BT_0311 Dihydrolipoamide acetyltransferase component of pyruvate dehydrogenase complex (EC 2.3.1.-) in Bacteroides thetaiotaomicron [Q8AB01]

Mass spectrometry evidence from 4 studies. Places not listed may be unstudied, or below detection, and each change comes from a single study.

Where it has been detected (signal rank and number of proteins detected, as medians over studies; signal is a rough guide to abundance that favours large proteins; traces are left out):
• cultured cells (Bacteroides thetaiotaomicron with Agathobacter rectalis)	#360 of 2000 (1 study)
• cultured cells	#520 of 1900 (4 studies, 440 to 700)

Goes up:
• BT1221 (G6PDH) deletion vs wild type, in whole cells of Bacteroides thetaiotaomicron VPI-5482: 5.5-fold (n=6)
• rokA (glucokinase) deletion vs wild type, in whole cells of Bacteroides thetaiotaomicron VPI-5482: 5.5-fold (n=5)
• rokA deletion in ppGpp0 background vs ppGpp0 alone, in whole cells of Bacteroides thetaiotaomicron VPI-5482: 2.5-fold (n=6)

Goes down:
• ppGpp0 in rokA deletion vs rokA deletion alone, in whole cells of Bacteroides thetaiotaomicron VPI-5482: 2.2-fold (n=5)